## PC O-14:1_16:1

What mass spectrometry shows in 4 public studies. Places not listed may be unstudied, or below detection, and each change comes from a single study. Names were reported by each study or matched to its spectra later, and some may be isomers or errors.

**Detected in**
- MIA PaCa-2 cells (Homo sapiens): 1 study
- RCC4 cells (Homo sapiens): 1 study
- dorsolateral prefrontal cortex (Homo sapiens): 1 study
- optic tectum (Xenopus laevis): 1 study